shm2 (Serine hydroxymethyltransferase, mitochondrial) in Schizosaccharomyces pombe

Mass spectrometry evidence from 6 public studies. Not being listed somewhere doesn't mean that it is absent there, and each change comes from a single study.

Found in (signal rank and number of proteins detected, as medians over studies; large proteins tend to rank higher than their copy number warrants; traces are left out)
- cultured cells; no. 400 of 1800 (4 studies, 280 to 490)

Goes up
- Schizosaccharomyces pombe whole-cell lysates | phosphate-free medium for 12 h vs before starvation | 1.3-fold
- Schizosaccharomyces pombe whole-cell lysates | phosphate-free medium for 24 h vs before starvation | 1.5-fold

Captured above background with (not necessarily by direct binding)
- anti-GFP pull-downs from fission yeast cells | Hap2-GFP pull-down vs untagged control | quantified only in Hap2-GFP bait (n=3)